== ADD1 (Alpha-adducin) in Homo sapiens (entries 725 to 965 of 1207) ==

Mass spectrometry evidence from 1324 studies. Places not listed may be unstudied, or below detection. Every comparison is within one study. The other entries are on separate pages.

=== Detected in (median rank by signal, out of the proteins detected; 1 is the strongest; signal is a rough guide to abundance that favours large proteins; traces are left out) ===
rectal cancer  rank 2300 of 4000 (1 study)
SIG-M5 cells  rank 2800 of 5800 (1 study)
A549-ACE2 cells (Homo sapiens with Severe acute respiratory syndrome-related coronavirus)  rank 2800 of 5700 (1 study)
KG-1 cells  rank 2900 of 6000 (1 study)
keratinocytes  rank 2400 of 4200 (4 studies, 1300 to 3200)
ECRF24 cells  rank 2100 of 3300 (1 study)
PC-3 cells  rank 3000 of 6400 (9 studies, middle half 2200 to 3300)
MCF-7 cells  rank 3100 of 7000 (14 studies, middle half 2600 to 3500)
N/TERT keratinocytes  rank 2600 of 4700 (1 study)
differentiated neurons  rank 2100 of 3200 (1 study)
mature monocyte-derived dendritic cells (Homo sapiens with human herpesvirus 1)  rank 2300 of 3800 (1 study)
SK-HEP-1 cells  rank 2300 of 3600 (1 study)
MO3.13 cells  rank 2100 of 3100 (1 study)
QH cells  rank 2300 of 3500 (1 study)
NLF cells  rank 2300 of 3600 (1 study)
H226 cells  rank 2200 of 3100 (1 study)
BT-474 cells  rank 2900 of 5800 (4 studies, 920 to 3700)
U1 cells (Homo sapiens with Human immunodeficiency virus 1)  rank 3100 of 6400 (1 study)
SW480 and SW620 cells  rank 2300 of 3700 (1 study)
fibroblasts (Homo sapiens with human cytomegalovirus)  rank 3100 of 6600 (1 study)
HaCaT cells  rank 3600 of 8400 (3 studies, 2300 to 3700)
urothelial cells  rank 3400 of 7500 (1 study)
OVSAHO cells  rank 2800 of 5000 (1 study)
urothelial cells (Homo sapiens with BK polyomavirus)  rank 3500 of 7500 (1 study)
monocyte-derived mature dendritic cells  rank 2500 of 3900 (1 study)
hepatocytes  rank 2800 of 4800 (4 studies, 2400 to 3000)
monocyte-derived mature dendritic cells (Homo sapiens with Human alphaherpesvirus 2)  rank 2500 of 3900 (1 study)
RC-K8 cells  rank 3600 of 7800 (1 study)
SNU-C5 cells (Homo sapiens with Escherichia coli)  rank 3900 of 9100 (1 study)
bladder cancer cell lines  rank 2900 of 4900 (1 study)
HEK293T cells (Homo sapiens with Severe acute respiratory syndrome coronavirus 2)  rank 3000 of 5200 (1 study)
SNU-C5 cells  rank 3700 of 8000 (1 study)
451Lu cells  rank 2600 of 4000 (1 study)
primary hepatocytes  rank 3100 of 5400 (2 studies)
OE33 cells  rank 2800 of 4600 (2 studies, 2500 to 3200)
HFF cells infected with parasites (Toxoplasma gondii with Homo sapiens)  rank 2700 of 4000 (1 study)
HBEC3-KT cells  rank 2900 of 4600 (1 study)
THP-1 macrophages  rank 3100 of 5200 (4 studies, 2500 to 3200)
monocyte-derived mature dendritic cells (Homo sapiens with Human alphaherpesvirus 1)  rank 2700 of 3900 (1 study)
THP-1 macrophages (Homo sapiens with Vaccinia virus)  rank 3700 of 7200 (1 study)
MDA-MB-231-LM2 cells  rank 3300 of 5600 (1 study)
MIA PaCa-2 cells  rank 3700 of 6900 (4 studies, 2100 to 4500)
SW1990 cells  rank 3800 of 7000 (1 study)
WM239A cells  rank 3900 of 7200 (1 study)
iPSC-derived microglia  rank 3800 of 6700 (2 studies, 3600 to 4000)
microglia  rank 4100 of 7200 (1 study)
monocyte-derived macrophages  rank 3600 of 5800 (3 studies, 3300 to 3800)
SEM cells  rank 4300 of 8100 (1 study)
SUM159PT cells  rank 3600 of 5600 (5 studies, 2500 to 3800)
iPSC-derived macrophages  rank 4200 of 7200 (2 studies, 3300 to 5100)
OECM-1 cells  rank 4100 of 6700 (1 study)
BLM cells  rank 4400 of 7700 (1 study)
HEL92.1.7 cells  rank 3900 of 5800 (1 study)
HaCaT cells (Homo sapiens with Human alphaherpesvirus 1)  rank 4000 of 5800 (1 study)
HUVEC-CS cells  rank 4000 of 5900 (1 study)
prostate cancer organoids  rank 4500 of 7100 (1 study)
HFFF2 cells (Homo sapiens with Human betaherpesvirus 5)  rank 4500 of 6800 (1 study)
mammary xenograft tumor (Homo sapiens with Mus musculus)  rank 5000 of 8100 (1 study)

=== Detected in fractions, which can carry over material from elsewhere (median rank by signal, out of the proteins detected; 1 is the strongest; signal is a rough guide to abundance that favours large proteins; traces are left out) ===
red blood cells, membranes  rank 24 of 770 (2 studies, 16 to 32)
hippocampus, lysis buffer extract  rank 120 of 4300 (1 study)
red blood cells, membrane vesicles  rank 39 of 410 (1 study)
hippocampus, RIPA buffer extract  rank 160 of 4200 (1 study)
hippocampus, extracellular vesicles  rank 78 of 870 (1 study)
prefrontal cortex, extracellular vesicles  rank 77 of 820 (1 study)
brain, total lysate  rank 97 of 1100 (1 study)
angular gyrus, Sarkosyl-soluble fraction  rank 190 of 4000 (1 study)
frontal cortex, extracellular matrix  rank 100 of 900 (1 study)
caudate nucleus, extracellular vesicles  rank 100 of 840 (1 study)
Man-13 embryonic stem cells, culture medium  rank 190 of 2300 (1 study)
angular gyrus, sarkosyl-insoluble fraction  rank 380 of 7500 (1 study)
cerebral cortex, microvessels  rank 360 of 6100 (1 study)
cerebral cortex, synaptoneurosomes  rank 350 of 5400 (1 study)
hemodialysis filter membrane eluate, eluate  rank 160 of 1000 (1 study)
brain, extracellular vesicles  rank 320 of 2400 (2 studies, 210 to 420)
substantia nigra pars compacta, neuromelanin granules  rank 220 of 1200 (1 study)
prefrontal cortex, large extracellular vesicles  rank 170 of 620 (1 study)
retina, RIPA buffer extract  rank 460 of 4600 (1 study)
brain white matter, myelin  rank 470 of 4600 (1 study)
fetal cortex cerebroids, soluble ECM fraction  rank 370 of 2800 (1 study)
subventricular zone, extracellular matrix  rank 180 of 700 (1 study)
frontal cortex, aggregate-depleted supernatant  rank 280 of 1500 (1 study)
engineered vascular tissue, soluble extract  rank 660 of 8100 (1 study)
Brodmann area 39 cortex, sarkosyl-insoluble fraction  rank 260 of 1200 (1 study)
frontal cortex, high-speed pellet  rank 260 of 1100 (1 study)
fetal cortex cerebroids, insoluble extracellular matrix fraction  rank 400 of 2500 (1 study)
retina, lysis buffer extract  rank 530 of 4400 (1 study)
spinal cord, synaptoneurosomes  rank 610 of 5500 (1 study)
NBL-S cells, plasma membrane  rank 590 of 4800 (1 study)
NB-EBC1 cells, plasma membrane  rank 610 of 5000 (1 study)
middle frontal gyrus, membranes  rank 370 of 1700 (1 study)
white matter, extracellular vesicles  rank 540 of 3500 (1 study)
substantia nigra, neuromelanin granules  rank 390 of 1800 (1 study)
SH-SY5Y cells, mitochondria  rank 510 of 3000 (1 study)
iPSC-derived cortical neurons, insoluble fraction  rank 540 of 3200 (1 study)
fibroblasts, cytosol  rank 750 of 6100 (1 study)
fetal cortex cerebroids, cellular CHAPS-soluble fraction  rank 500 of 2700 (1 study)
HEK293F cells, nucleus  rank 700 of 5100 (1 study)
frontal cortex, sarkosyl-insoluble fraction  rank 470 of 2100 (1 study)
HEK293 cells, nucleoplasm  rank 660 of 4000 (1 study)
glioblastoma cells, mitochondria-associated membranes  rank 920 of 7500 (1 study)
cerebral cortex, sarkosyl-insoluble fraction  rank 480 of 1800 (1 study)
fibroblasts, cytosol (Homo sapiens with Murine respirovirus)  rank 870 of 5900 (1 study)
HEK293T cells, gel filtration complex fractions  rank 450 of 1500 (1 study)
NLF cells, plasma membrane  rank 780 of 4300 (1 study)
BEAS-2B cells, nucleus  rank 730 of 3600 (1 study)
Huh7 cells, nucleus  rank 810 of 4200 (1 study)
breast adipose tissue, extracellular vesicles  rank 600 of 2300 (1 study)
K562 cells, NP-40-soluble fraction  rank 920 of 5400 (1 study)
HEK293 cells, chromatin  rank 840 of 4500 (1 study)
vascular smooth muscle cells, extracellular vesicles  rank 790 of 3900 (1 study)
fibroblasts, organelles (Homo sapiens with Murine respirovirus)  rank 1100 of 6700 (1 study)
kidney organoids, extracellular matrix  rank 770 of 3500 (1 study)
ascites, extracellular vesicles  rank 710 of 2900 (1 study)
neuroblastoma xenograft, plasma membrane  rank 850 of 4300 (1 study)
engineered vascular tissue, ECM-enriched extract (guanidine)  rank 1200 of 7800 (1 study)
U2OS cells, microtubule-enriched residue  rank 700 of 2800 (1 study)
kidney organoids, cellular fraction  rank 870 of 4100 (1 study)
virions (Human betaherpesvirus 5 with Homo sapiens)  rank 720 of 2800 (1 study)
trophectoderm stem cells, extracellular vesicles  rank 660 of 2300 (1 study)
iPSC-derived astrocytes, extracellular vesicles  rank 840 of 3600 (1 study)
HEK293 cells, mitochondria  rank 1000 of 5200 (4 studies, 580 to 1100)
HAP1 cells, nucleus  rank 690 of 2400 (1 study)
LAPC-4 cells, extracellular vesicles  rank 1100 of 5600 (1 study)
A549 cells, early endosomes (Homo sapiens with Influenza A virus)  rank 1300 of 7400 (1 study)
IMR-90 cells, soluble fraction  rank 1300 of 7100 (1 study)
fibroblasts, organelles  rank 1200 of 6700 (1 study)
LS1034 cells, culture medium  rank 1100 of 5700 (1 study)
HEK293 cells, Sarkosyl-soluble fraction  rank 890 of 3300 (1 study)
IMR-5 cells, plasma membrane  rank 1100 of 4500 (1 study)
HEK293F cells, cytosol  rank 870 of 2900 (1 study)
HEK293F cells, cytoplasm  rank 1200 of 5700 (1 study)
iPSC-derived astrocytes, culture medium  rank 920 of 3100 (1 study)
SH-SY5Y cells, plasma membrane  rank 1100 of 4600 (1 study)
virions (Zaire ebolavirus with Homo sapiens)  rank 970 of 3300 (1 study)
NGP cells, plasma membrane  rank 1300 of 5500 (1 study)
BLaER1 cells, chromatin  rank 1200 of 4800 (1 study)
foreskin fibroblasts, cytoplasm  rank 1400 of 5900 (1 study)
iPSC-derived cardiac fibroblast matrix, decellularized extracellular matrix  rank 1400 of 5700 (1 study)
Huh7 cells, cytoplasm  rank 1600 of 5700 (1 study)
SK-N-BE(2)-C cells, plasma membrane  rank 1400 of 4900 (1 study)
naive pluripotent stem cells, chromatin  rank 1600 of 5600 (1 study)
fibroblasts, nucleus (Homo sapiens with Murine respirovirus)  rank 1800 of 6600 (1 study)
fibroblasts, nucleus  rank 1900 of 6600 (1 study)
A549 cells, late endosomes (Homo sapiens with Influenza A virus)  rank 2100 of 7200 (1 study)

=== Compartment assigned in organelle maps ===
cytosol, including cytoskeleton  HCC827 cells, NCI-H322 cells, U251 cells

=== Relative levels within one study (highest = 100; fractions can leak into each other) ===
bone cancer cell lines 100, ovary cancer cell lines 93, large intestine cancer cell lines 86, central nervous system cancer cell lines 74, down to thyroid cancer cells 47
PC-3 cells 100, RERF-LC-KJ cells 9, ABC-1 cells 5
HCC1187 cells 100, HCC70 cells 77, HCC1569 cells 68, LCC2 cells 56, down to BT-549 cells 32
HCC1599 cells 100, MDA-MB-231 cells 68, HCC1937 cells 47, MDA-MB-468 cells 39, down to MDA-MB-453 cells 26
cortical neurons 100, induced pluripotent stem cells 51, neural progenitor cells 44
hepatic stellate cells 100, liver sinusoidal endothelial cells 64, Kupffer cells 23, hepatocytes 7
induced pluripotent stem cells 100, HT-29 cells 60, RKO cells 28
UT-7 cells 100, SET-2 cells 93, MV4-11 cells 71, Mono-Mac-6 cells 69, down to HEL92.1.7 cells 10
SK-MEL-1 cells 100, SH-4 cells 50, A375 cells 42, RPMI-7951 cells 40, down to SK-MEL-3 cells 24
KYSE-270 cells 100, TT cells 70, SU.86.86 cells 57, COR-L24 cells 49
foreskin fibroblasts 100, embryonic stem cells 46, 2102Ep cells 26
spinal cord 100, subplate 81, cerebellar white matter 68, cerebellar cortex 63, down to medial ganglionic eminence 26
fractions of trophectoderm stem cells: extracellular vesicles 100, whole 28
skull 100, vertebra 63, pelvis 49
stromal vascular fraction 100, white adipose tissue 51, adipocytes 17
RPE1 cells 100, HEK293T cells 77, U2OS cells 74, HCT116 cells 41
Huh7 cells 100, HuH-6 cells 90, SNU-387 cells 76, Hep3B cells 62, down to PH5CH hepatocytes 37
K562 cells 100, SK-MEL-147 cells 83, LPS141 cells 80, Jurkat cells 77, down to BLM cells 24
AsPC-1 cells 100, HPAC cells 88, Panc 10.05 cells 50, PANC-1 cells 42, down to SW1990 cells 14
HEK293 cells 100, K562 cells 92, Jurkat cells 80, HepG2 cells 73, down to RKO cells 2
Huh7 cells 100, Huh-6 cells 90, SNU-387 cells 75, Hep3B cells 62, down to PH5CH cells 36
pancreatic stellate cells 100, PANC-1 and stellate cell co-culture 69, PANC-1 cells 44
pancreatic stellate cells 100, PANC-1 and stellate cell co-culture 29, PANC-1 cells 21
CaOV3 cells 100, KURAMOCHI cells 92, ES-2 cells 51, JHOC-5 cells 46, down to OVSAHO cells 31
red blood cells 100, reticulocytes 50, bone marrow reticulocytes 35
MDA-MB-231 cells 100, MCF10A cells 22, BT-549 cells 4
fractions of HEK293T cells: whole 100, microsomes 72, SEC61b-positive ER membrane vesicles 48

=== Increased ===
osteogenic induction for 14 days vs growth medium (day 0), mock control cells [human ASC/TERT1 adipose-derived mesenchymal stem cells carrying an empty vector]: 1.8x (n=3)
3D culture vs 2D culture [human C3A hepatocellular carcinoma cells]: 1.6x (n=3)
high-grade (degraded) vs low-grade (intact) cartilage from the same patients [chondrocytes freshly isolated from knee cartilage of people with osteoarthritis]: 1.3x (n=68)
day 70 vs day 0 of differentiation [human cerebral organoids derived from stem cells]: 1.7x (n=4)
day 120 vs day 0 of differentiation [human cerebral organoids derived from stem cells]: 1.6x (n=4)
0.1% blood spike-in vs no blood [cerebrospinal fluid from human donors]: 30x (n=4)
1% blood spike-in vs no blood [cerebrospinal fluid from human donors]: 45x (n=4)
neurons vs neural progenitor cells [cortical neurons differentiated from human induced pluripotent stem cells vs neural progenitor cells differentiated from human induced pluripotent stem cells]: 2.2x (n=6)
cortical organoids (IDMA medium) vs undifferentiated iPSCs [10-week cortical organoids differentiated from human induced pluripotent stem cells vs human induced pluripotent stem cells (UCLiOO017-A-1 line)]: 2.9x (n=3)
cortical organoids (BrainPhys medium) vs undifferentiated iPSCs [10-week cortical organoids differentiated from human induced pluripotent stem cells vs human induced pluripotent stem cells (UCLiOO017-A-1 line)]: 1.7x (n=3)
conversion into adipocyte-like cells vs non-converted fibroblasts [normal human dermal fibroblasts cultured in vitro]: 1.9x (n=6)
14 days of differentiation (PBS) vs undifferentiated [human neural stem cells differentiated in culture for 14 days vs human neural stem cells in culture]: 2.1x (n=3)
30 days of differentiation vs undifferentiated stem cells [human neocortex-derived neuroepithelial stem cell cultures]: 1.9x (n=3)
60 days of differentiation vs undifferentiated stem cells [human neocortex-derived neuroepithelial stem cell cultures]: 4.7x (n=3)
90 days of differentiation vs undifferentiated stem cells [human neocortex-derived neuroepithelial stem cell cultures]: 9.3x (n=3)
120 days of differentiation vs undifferentiated stem cells [human neocortex-derived neuroepithelial stem cell cultures]: 7.9x (n=2)
neoplastic parenchyma vs histologically healthy acinar parenchyma [microdissected parenchymal regions of pancreas from pancreatic ductal adenocarcinoma patients]: 1.5x (n=9)
gefitinib-resistant HCC827/GR vs parental HCC827 [human HCC827 lung adenocarcinoma cells]: 1.7x (n=3)
MRPS27 knockout vs wild type [human HEK293 cells]: 2x (n=4)
MRPS31 knockout vs wild type [human HEK293 cells]: 1.7x (n=4)
TSPAN2 overexpression vs CD63 overexpression [extracellular vesicles from human HEK-293T cells]: 1.8x (n=3)
day 11 vs day 7 of culture [human hematopoietic stem cells cultured ex vivo]: 2.1x (n=4)
day 12 of hepatogenic differentiation vs day 0 undifferentiated [human induced pluripotent stem cells undergoing hepatogenic differentiation]: 1.8x (n=4)
day 12 of HC3X differentiation vs day 0 undifferentiated [human induced pluripotent stem cells undergoing hepatogenic differentiation]: 1.6x (n=4)
serum-free substitute vs fetal bovine serum at seeding, 2 weeks culture [3D spheroids of primary human hepatocytes]: 2.1x (n=4)
ATRA (10 µM, 72 h) vs no ATRA, wild type [human HL-60 cells]: 2.4x (n=2)
day 7 vs day 0 of differentiation [human imBMEP-A immortalized bone marrow erythroid progenitor cells]: 1.6x (n=8)
induced hepatocytes vs iPSCs, both control [induced hepatocytes differentiated from human iPSCs in culture vs human induced pluripotent stem cells]: 2.3x (n=5)
Ngn2-induced neurons (18 days) vs hiPSCs [human hiPSC-derived Ngn2-induced neurons vs human hiPSCs]: 2.7x (n=2)
day 8 vs day 0 of neuronal differentiation [H9 human embryonic stem cells differentiating into induced neurons by NGN2 induction]: 1.4x (n=2)
day 10 vs day 0 of neuronal differentiation [H9 human embryonic stem cells differentiating into induced neurons by NGN2 induction]: 1.4x (n=2)
day 12 vs day 0 of neuronal differentiation [H9 human embryonic stem cells differentiating into induced neurons by NGN2 induction]: 1.6x (n=2)
9 days of differentiation vs undifferentiated iPSCs [human iPSC-derived NGN2-induced glial-free excitatory neurons (igNeurons) differentiated from iPSCs]: 2.7x (n=3)
day 40 neurons vs undifferentiated iPSCs [human iPSC-derived NGN2-induced glial-free excitatory neurons (igNeurons) differentiated from iPSCs]: 5x (n=3)
day 14 of neuronal induction vs undifferentiated iPSCs [human iPSC-derived cells carrying doxycycline-inducible NGN2, cultured feeder-free]: 1.7x (n=3)
aneurysm tissue without thrombus vs control aorta [infrarenal abdominal aorta tissue from human adults]: 1.9x (n=5)
day 60 vs day 5 of maturation, wild type [human iPSC-derived cardiomyocytes]: 3.2x (n=3)
day 60 vs day 5 of maturation, cTnC D65A mutant [human iPSC-derived cardiomyocytes]: 3x (n=3)
day 7 of neuronal differentiation vs undifferentiated iPSCs [human KOLF2.1J iPSCs differentiated into neurons in culture]: 2.7x (n=5)
day 10 of neuronal differentiation vs undifferentiated iPSCs [human KOLF2.1J iPSCs differentiated into neurons in culture]: 3.3x (n=5)
day 14 of neuronal differentiation vs undifferentiated iPSCs [human KOLF2.1J iPSCs differentiated into neurons in culture]: 3.8x (n=5)
day 21 of neuronal differentiation vs undifferentiated iPSCs [human KOLF2.1J iPSCs differentiated into neurons in culture]: 3.9x (n=5)
day 28 of neuronal differentiation vs undifferentiated iPSCs [human KOLF2.1J iPSCs differentiated into neurons in culture]: 4.1x (n=5)
day 5 vs day 0 of doxycycline-induced NGN3 differentiation [human NGN3-inducible iPSC-derived neurons (NGN3m line) differentiated in culture]: 1.7x (n=3)
day 5 vs day 3 of doxycycline-induced NGN3 differentiation [human NGN3-inducible iPSC-derived neurons (NGN3m line) differentiated in culture]: 1.9x (n=3)
day 9 of differentiation vs day 0 iPSCs [human Ff-I01 iPSCs differentiated into hepatocyte-like cells in 2D culture]: 1.4x (n=3)
day 11 of differentiation vs day 0 iPSCs [human Ff-I01 iPSCs differentiated into hepatocyte-like cells in 2D culture]: 1.9x (n=3)
day 13 of differentiation vs day 0 iPSCs [human Ff-I01 iPSCs differentiated into hepatocyte-like cells in 2D culture]: 2.1x (n=3)
day 17 of differentiation vs day 0 iPSCs [human Ff-I01 iPSCs differentiated into hepatocyte-like cells in 2D culture]: 1.5x (n=2)
pitavastatin (24 h) vs DMSO, in BRAF-inhibitor resistant cells [human K029A melanoma cells]: 1.3x (n=3)
50 µM forskolin (24 h) vs ethanol solvent control [human KGN granulosa tumor cells]: 1.5x (n=3)
LNCaP prostate cancer cells vs benign RWPE-1 cells, both in MEM [human LNCaP prostate cancer cells vs human RWPE-1 benign prostate epithelial cells]: 1.6x (n=3)
day 15 of differentiation vs day 0, wild type [human LUHMES cells differentiated towards neurons in culture]: 6.4x (n=3)
TGF-β1 (10 days) vs untreated [human MCF10A cells]: 1.4x (n=2)
long-term estrogen deprivation vs parental regular medium [human MCF7 breast cancer cells]: 1.7x (n=3)
MDA-MB-231 triple-negative breast cancer cells vs non-tumorigenic MCF-10A cells [human MDA-MB-231 breast cancer cells vs human MCF-10A breast epithelial cells]: 4.4x (n=9)
3D neurosphere culture vs 2D monolayer culture [iPSC-derived neural stem cells from human donors]: 1.3x (n=5)
5 uM brequinar (24 h) vs DMSO [human PaTu-8902 pancreatic cancer cells]: 1.4x (n=3)
PC3 prostate cancer cells vs benign RWPE-1 cells, both in MEM [human PC3 prostate cancer cells vs human RWPE-1 benign prostate epithelial cells]: 2x (n=3)
erythrocytes vs circulating reticulocytes [human erythrocytes isolated from peripheral blood vs human circulating reticulocytes isolated from peripheral blood]: 1.9x (n=4)
blood frozen at -80 °C for 21 days vs fresh, extruded vesicles [erythrocyte membrane vesicles extruded from ghosts of human donor erythrocytes]: 2.7x (n=3)
blood frozen at -80 °C for 21 days vs fresh, ultracentrifuged vesicles [erythrocyte membrane vesicles from human donor erythrocytes, purified by ultracentrifugation on a citrate cushion]: 13x (n=3)
day 3 vs day 0 of neuronal induction, 2D culture [human ReNcell neural stem cells differentiated into neurons]: 2.3x (n=2)
day 8 vs day 0 of neuronal induction, 2D culture [human ReNcell neural stem cells differentiated into neurons]: 3.2x (n=2)
day 18 vs day 0 of neuronal induction, 2D culture [human ReNcell neural stem cells differentiated into neurons]: 2.5x (n=2)
day 3 vs day 0 of neuronal induction, 3D culture [human ReNcell neural stem cells differentiated into neurons]: 1.9x (n=2); this study has 2 more such comparisons
retinoic acid (7 days) vs vehicle [human SH-SY5Y neuroblastoma cells]: 1.7x (n=3)
differentiated vs undifferentiated, wild type [human SH-SY5Y neuroblastoma cells]: 2x (n=3)
retinoic acid in 10% FBS for 6 days vs undifferentiated [human SH-SY5Y neuroblastoma cells]: 1.6x (n=3)